## Wdr12 Ribosome biogenesis protein WDR12 in Mus musculus [Q9JJA4] (entries 1 to 153 of 307)

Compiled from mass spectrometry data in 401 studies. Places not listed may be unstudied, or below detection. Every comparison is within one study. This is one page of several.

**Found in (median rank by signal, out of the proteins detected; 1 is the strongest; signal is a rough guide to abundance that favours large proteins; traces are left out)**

- preCFU-E bone marrow progenitors: no. 490 of 4400 (1 study)
- blood progenitor cells: no. 700 of 8300 (1 study)
- Hoxb8 progenitor cells: no. 530 of 4800 (1 study)
- cancer-associated fibroblasts: no. 580 of 5500 (1 study)
- CGR8 cells: no. 630 of 6000 (1 study)
- N9 microglia: no. 720 of 6300 (1 study)
- E0771 cells: no. 730 of 6000 (1 study)
- IMG microglial cells: no. 830 of 7700 (2 studies, 730 to 920)
- pluripotent stem cells: no. 820 of 7000 (1 study)
- LLC cells: no. 740 of 5500 (1 study)
- preMegE bone marrow progenitors: no. 660 of 4200 (1 study)
- round spermatids: no. 830 of 6100 (2 studies, 720 to 950)
- gastruloids: no. 760 of 5000 (1 study)
- embryonic stem cells: no. 760 of 4900 (26 studies, middle half 610 to 980)
- BV-2 cells: no. 870 of 6000 (5 studies, 360 to 1100)
- immortalized macrophages: no. 790 of 4900 (1 study)
- lymph node T cells: no. 960 of 7000 (1 study)
- Ba/F3 cells: no. 810 of 4900 (3 studies, 520 to 960)
- T-cell blasts: no. 760 of 4100 (1 study)
- retinal progenitor cells: no. 820 of 4700 (1 study)
- Neuro-2a cells: no. 1000 of 6900 (3 studies, 740 to 1600)
- gonadal adipose tissue: no. 970 of 6400 (1 study)
- CLU177 cells: no. 800 of 4100 (1 study)
- J774A.1 cells: no. 960 of 5900 (1 study)
- ovary: no. 1000 of 6900 (2 studies, 670 to 1400)
- CD8+ T cells: no. 1000 of 6500 (15 studies, middle half 870 to 1400)
- marginal zone B cells: no. 900 of 4900 (1 study)
- splenic marginal zone B cells: no. 900 of 4900 (1 study)
- B16 cells: no. 970 of 5600 (1 study)
- embryo: no. 1000 of 5700 (1 study)
- spermatocytes: no. 1100 of 7000 (1 study)
- AML cells: no. 1000 of 5600 (1 study)
- NIH-3T3 cells: no. 950 of 4900 (7 studies, 810 to 3200)
- orthotopic ovarian tumor: no. 420 of 930 (1 study)
- activated B cells: no. 1200 of 7800 (2 studies, 930 to 1500)
- Th17 cells: no. 940 of 4600 (2 studies, 740 to 1100)
- head: no. 1100 of 5800 (1 study)
- 8-cell embryo: no. 700 of 2400 (1 study)
- ML-1 cells: no. 1200 of 7000 (1 study)
- LSK hematopoietic stem and progenitor cells: no. 560 of 1500 (1 study)
- BMA3.1A7 cells: no. 1100 of 5500 (1 study)
- T cells: no. 1200 of 6100 (3 studies, 600 to 1300)
- leukemia stem cells: no. 1200 of 6100 (2 studies, 500 to 1800)
- Pfa1 cells: no. 950 of 4100 (1 study)
- spleen T cells: no. 870 of 3300 (1 study)
- somites: no. 1300 of 7500 (1 study)
- pre-B cells: no. 820 of 3000 (2 studies, 760 to 900)
- CD4+ T cells: no. 1200 of 6600 (8 studies, middle half 1200 to 1400)
- mammary tumor cells: no. 810 of 2700 (1 study)
- anterior presomitic mesoderm: no. 1400 of 7500 (1 study)
- activated splenocytes: no. 1100 of 5000 (1 study)
- cytotoxic T cells: no. 1300 of 6600 (5 studies, 1300 to 1600)
- iKras PDAC cells: no. 1200 of 5100 (1 study)
- NSC-34 cells: no. 1300 of 6300 (1 study)
- Hoxb8-FL cells: no. 850 of 2600 (1 study)
- hematopoietic progenitor cells: no. 1400 of 6600 (1 study)
- morula: no. 960 of 3300 (1 study)
- Hepa 1-6 cells: no. 1300 of 6100 (2 studies)
- kidney medullary cells: no. 1100 of 4200 (1 study)
- thymus: no. 1500 of 7800 (3 studies, 830 to 2400)
- spermatogonia: no. 1300 of 5900 (2 studies, 1000 to 1600)
- neocortex: no. 1200 of 5100 (1 study)
- testis: no. 1300 of 5500 (8 studies, middle half 1100 to 1700)
- LM3 cells: no. 1300 of 5800 (1 study)
- muscle satellite cells: no. 930 of 2700 (1 study)
- posterior presomitic mesoderm: no. 1500 of 7400 (1 study)
- mIMCD-3 cells: no. 1300 of 5100 (2 studies, 1200 to 1400)
- Th2 cells: no. 1600 of 7200 (2 studies, 1500 to 1600)
- RAW264.7 cells: no. 1300 of 5100 (4 studies, 1100 to 1600)
- lineage-negative bone marrow cells: no. 1200 of 4000 (1 study)
- MutuDC cells: no. 1500 of 6400 (1 study)
- bEnd.3 cells: no. 1400 of 5600 (1 study)
- spinal cord stem cell cultures: no. 1300 of 4900 (1 study)
- primary myoblasts: no. 1400 of 5000 (2 studies, 960 to 1800)
- immortalized bone marrow-derived macrophages: no. 1300 of 4800 (4 studies, 730 to 2200)
- spleen B cells: no. 1500 of 5900 (2 studies, 1400 to 1600)
- neural progenitor cells: no. 1300 of 4600 (2 studies, 1200 to 1400)
- large intestine: no. 1700 of 7300 (1 study)
- MEF cells: no. 1400 of 5100 (1 study)
- naive CD4+ T cells: no. 1200 of 3800 (3 studies, 1200 to 2000)
- tenocytes: no. 1600 of 6200 (1 study)
- C2C12 cells: no. 1600 of 6100 (2 studies, 1000 to 2100)
- spinal cord neural stem cells: no. 1500 of 5400 (1 study)
- neuroblastoma tumor: no. 1900 of 8200 (2 studies, 1700 to 2100)
- small cell lung cancer cells: no. 1600 of 5700 (1 study)
- B16-F10 cells: no. 1800 of 7400 (1 study)
- naive CD8+ T cells: no. 1500 of 4700 (2 studies, 880 to 2100)
- CT26 cells: no. 990 of 2100 (1 study)
- Pfa1 embryonic fibroblasts: no. 940 of 1900 (1 study)
- NCU10K cells: no. 1300 of 3600 (1 study)
- B cells: no. 1700 of 6000 (3 studies, 1100 to 1900)
- inhibitory forebrain neurons: no. 1300 of 3800 (1 study)
- hematopoietic stem cells: no. 1500 of 5100 (2 studies, 980 to 2100)
- activated CD4+ T cells: no. 1500 of 4800 (1 study)
- fibroblasts: no. 1800 of 6400 (2 studies, 1300 to 2300)
- pancreatic cancer cells: no. 1900 of 7100 (1 study)
- lung tumor-derived cells: no. 950 of 1800 (1 study)
- bone marrow pro/pre-B cells: no. 1400 of 4200 (1 study)
- embryonic fibroblasts: no. 1600 of 5300 (24 studies, middle half 1200 to 1900)
- blastocyst: no. 1500 of 4300 (4 studies, 800 to 3700)
- oocytes and preimplantation embryos: no. 1200 of 2600 (1 study)
- activated T cells: no. 1100 of 2300 (1 study)
- pancreatic cancer organoids: no. 1700 of 5100 (1 study)
- bone marrow: no. 1800 of 6200 (3 studies, 950 to 2700)
- fetal liver HSPCs: no. 1400 of 3800 (1 study)
- lung adenocarcinoma cells: no. 1800 of 5500 (1 study)
- TtT/GF cells: no. 1100 of 2000 (1 study)
- natural killer cells: no. 1700 of 4600 (2 studies, 1400 to 1900)
- pericytes: no. 1800 of 5000 (1 study)
- reticulocytes: no. 1100 of 2000 (1 study)
- spleen: no. 2100 of 6600 (11 studies, middle half 1700 to 2200)
- cortical neurons (Mus musculus with West Nile virus): no. 1800 of 4800 (1 study)
- RIL-175 cells: no. 1100 of 1900 (1 study)
- neural stem cells: no. 1700 of 4000 (3 studies, 1300 to 1700)
- bone marrow-derived macrophages: no. 2100 of 6200 (8 studies, middle half 1600 to 2700)
- hepatoma cells: no. 2500 of 8600 (1 study)
- muscle stem cells: no. 2100 of 5900 (2 studies, 2000 to 2300)
- embryo head: no. 2400 of 7400 (1 study)
- splenic red pulp macrophages: no. 2200 of 6400 (1 study)
- oocytes: no. 1900 of 4700 (2 studies, 940 to 2900)
- intestinal organoids: no. 2000 of 5300 (2 studies, 1600 to 2500)
- granulosa cells: no. 1600 of 3200 (1 study)
- intestinal epithelial cells: no. 2400 of 7300 (1 study)
- 1-cell embryo: no. 1400 of 2500 (1 study)
- microglia: no. 2400 of 6700 (6 studies, 390 to 2800)
- small intestine: no. 2200 of 6000 (2 studies, 1300 to 3200)
- skin fibroblasts: no. 2100 of 5400 (1 study)
- MIN6 cells: no. 2200 of 5600 (2 studies, 1400 to 3100)
- AML12 cells: no. 1900 of 4100 (3 studies, 950 to 2000)
- γδT17 cells: no. 2400 of 6100 (1 study)
- 3T3-L1 adipocytes: no. 1700 of 3000 (1 study)
- macrophages: no. 2300 of 5500 (2 studies, 2200 to 2300)
- jejunum: no. 2300 of 5400 (3 studies, 2300 to 2800)
- Y1 cells: no. 1900 of 3400 (1 study)
- GT1-7 cells: no. 2100 of 4200 (1 study)
- peritoneal macrophages: no. 2700 of 6800 (1 study)
- podocytes: no. 2800 of 7400 (1 study)
- spinal cord macrophages: no. 3000 of 8400 (1 study)
- lung fibroblasts: no. 2800 of 7100 (1 study)
- subcutaneous white adipose tissue: no. 2600 of 6100 (3 studies, 860 to 5300)
- bone marrow monocytes: no. 2100 of 4100 (1 study)
- cardiac outflow tract: no. 2600 of 6200 (1 study)
- colon epithelium (Mus musculus with Citrobacter rodentium): no. 2700 of 6300 (1 study)
- Hoxb8-derived macrophages: no. 2400 of 5100 (2 studies, 2400 to 2500)
- paw skin: no. 2800 of 6900 (2 studies, 2600 to 3100)
- mini-oocytes: no. 2700 of 6000 (1 study)
- cultured microglia: no. 2900 of 7000 (1 study)
- forebrain excitatory neurons: no. 2400 of 4700 (1 study)
- bone marrow-derived dendritic cells: no. 2000 of 3200 (1 study)
- RAW264.7 cells (Mus musculus with Streptococcus suis): no. 1800 of 2800 (1 study)
- blood myeloid cells: no. 2700 of 6000 (1 study)
- preosteoclasts: no. 2600 of 5600 (1 study)
- colon (Mus musculus with Citrobacter rodentium): no. 2400 of 4700 (1 study)